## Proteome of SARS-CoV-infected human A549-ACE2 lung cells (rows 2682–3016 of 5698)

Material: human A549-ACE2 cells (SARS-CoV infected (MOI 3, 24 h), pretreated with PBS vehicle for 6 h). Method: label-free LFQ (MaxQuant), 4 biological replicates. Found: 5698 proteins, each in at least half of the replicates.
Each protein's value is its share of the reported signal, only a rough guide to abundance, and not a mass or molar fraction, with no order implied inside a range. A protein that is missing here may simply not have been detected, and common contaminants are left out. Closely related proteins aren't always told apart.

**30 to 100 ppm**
AAMP; ABCB8; ABCC4; ABCF3; ABHD11; ACADSB; ACOX1; ACTR1B; ADAM17; ADD1; ADGRE5; AGMAT; AGO2; AGTRAP; ALDH1A3; ALG1; ANAPC7; ANKHD1; ARFGAP2; ARHGAP17; ARHGEF28; ARID2; ARL2BP; ARPC5L; ARRB1; ARSL; ATP13A1; ATP6V1D.
BCL2L13; BLOC1S2; BOLA1; BPNT2; CC2D1A; CCDC50; CCNT1; CD109; CD320; CD38; CDC34; CDC73; CDKN2AIPNL; CEP170; CEP290; CHCHD5; CHMP5; CLASP1; CLEC16A; CLNS1A; CMAS; CNOT2; CNPY3; CNTN1; COA4; COA7; COMMD1; COMMD5.
COQ8B; CPSF2; CRAT; CRIM1; CSK; CSTF3; CTCF; CTNNBL1; CUL2; CUTC; CYB5R1; DCTN4; DCUN1D1; DDX20; DENND10/DENND10P1; DHFR; DHRS4; DHX29; DHX30; DHX37; DKK1; DMD; DNAJB12; DNAJB6; DNAJC11; DNTTIP2; DPF2; DPM1.
DPP8; DVL2; EARS2; ECE1; EIF4EBP1; ELP1; EMC2; EMC8; ERF; ERLIN2; EXOC5; EXOSC2; EXOSC3; EXOSC5; EXOSC9; FA2H; FAM3C; FAT1; FBXO22; FKBP11; FMNL1; FOXK1; GALK2; GAPVD1; GFUS; GINS4; GLDC; GMPR2.
GNA11; GOLGA5; GOLPH3; GOSR1; GRAMD1A; GSTZ1; GTF3C1; GTF3C2; GTF3C5; HAUS6; HDHD3; HIF1AN; HIP1; HMG20A; HSF1; IKBKG; IPO11; IPO8; IQSEC1; ISOC1; ITGA2; KDM3B; KLC2; KRR1; LACTB; LEO1; LHFPL2; LIMCH1.
LRP6; LUZP1; LXN; MAD2L1; MADD; MARCKSL1; MCMBP; MEAK7; MED29; MEPCE; MET; MFAP1; MFGE8; MGLL; MPG; MRFAP1; MRPL23; MRPL32; MRPL33; MRPL49; MRPL58; MRPS14; MRPS18B; MRPS24; MRPS25; MRPS9; MSRA; MSTO1.
MT-ATP8; MT-ND5; MTHFD1L; MTHFS; MTIF3; MTPAP; MXRA7; MYADM; NCAPH2; NCOA5; NDE1; NDFIP2; NDUFA10; NDUFA7; NDUFS5; NFKB1; NHSL3; NMD3; NME7; NOL9; NR3C1; NUP37; NUP50; NXF1; OPTN; ORC6; ORMDL1; OSGEP.
OSTF1; PACS2; PAF1; PANK3; PCYT2; PDE12; PECR; PEF1; PHF6; PIGS; PIP4K2B; PKP3; PLOD3; PLXNB2; PM20D2; PNPLA6; POLD1; POLE3; POLR2C; POLR2H; POP1; PPIH; PPP1R12A; PPP1R8; PPP6C; PREB; PRIM1; PRKAA1.
PRKAB1; PRKAR2A; PRP4K; PRPF31; PRRC1; PSMG1; PTER; PTGS2; PURA; QKI; RAB11A; RAB13; RABGAP1; RAD21; RAD23A; RAF1; RBBP5; RBBP6; RBCK1; RBKS; RBM22; RBM24/RBM38; RBM28; REEP4; RETREG3; RHOB; RIC8A; RICTOR.
RIMOC1; RING1; RIOX2; RNASEH2A; RNASEH2C; RNF13; RNF149; RNF181; RNF2; ROCK1; RPS6KB1; RRAGA/RRAGB; RRP15; RRS1; RUFY1; SACM1L; SCFD2; SCLY; SCO2; SCYL1; SDF2L1; SEC24A; SEC24D; SENP3; SETD3; SETD7; SGPL1; SHPK.
SLC16A3; SMAP1; SMARCE1; SPAG1; SPAG7; SPEN; SPG21; STAG2; STX12; STX8; STXBP2; SUPT4H1; TACC1; TAP1; TBC1D10B; TBC1D5; THUMPD3; TIMM29; TLCD1; TM4SF20; TMEM126A; TMEM59; TMTC3; TMX3; TNFRSF1A; TNIP1; TP53I11; TPP2.
TRAPPC3; TRIM65; TRIO; TRIP11; TRIP4; TVP23B/TVP23C; UAP1L1; UBE2H; UBP1; UNC13D; UTP3; VAC14; VRK1; VTA1; VTI1B; WASHC4; WDR74; WIPF2; XAB2; XPOT; XRCC1; YIF1A; YIF1B; ZC3HAV1L; ZCCHC8; ZFP91; ZNF579.